== Sus scrofa Cytochrome P450 2C49 (CYP2C49) ==

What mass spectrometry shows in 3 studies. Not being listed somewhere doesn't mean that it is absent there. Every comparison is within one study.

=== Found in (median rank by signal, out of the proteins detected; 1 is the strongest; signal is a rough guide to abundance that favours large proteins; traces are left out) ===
liver: #280 of 1900 (1 study)

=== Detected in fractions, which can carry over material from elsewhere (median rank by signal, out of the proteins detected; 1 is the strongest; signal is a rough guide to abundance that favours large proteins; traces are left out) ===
liver, microsomes: #13 of 240 (1 study)
liver, microsomes: #130 of 1600 (1 study)

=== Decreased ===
postnatal day 28 vs adult — liver microsomes of Göttingen minipigs — 5.9× (n=4)
postnatal day 7 vs adult — liver microsomes of Göttingen minipigs — 5.1× (n=4)
postnatal day 3 vs adult — liver microsomes of Göttingen minipigs — 8.8× (n=4)
postnatal day 1 vs adult — liver microsomes of Göttingen minipigs — 7.8× (n=4)
gestational day 108 vs adult — liver microsomes of Göttingen minipigs — 7.2× (n=4)